Title: UBXN4 – UBX domain-containing protein 4, Bos taurus [Q3ZBU9]

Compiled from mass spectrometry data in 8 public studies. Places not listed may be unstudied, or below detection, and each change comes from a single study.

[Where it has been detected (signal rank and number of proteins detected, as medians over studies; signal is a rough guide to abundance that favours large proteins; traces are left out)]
- cumulus cells  rank 720 of 2100 (1 study)
- testis  rank 1200 of 4400 (1 study)
- submandibular gland  rank 1200 of 3100 (1 study)
- MDBK cells (Bos taurus with Caprine alphaherpesvirus 1)  rank 1200 of 3100 (1 study)
- MDBK cells  rank 1200 of 3100 (1 study)
- myoblasts  rank 1700 of 4800 (1 study)
- kidney  rank 2300 of 5200 (1 study)
- granulosa cells  rank 2100 of 4100 (1 study)
- anterior pituitary  rank 2100 of 3800 (1 study)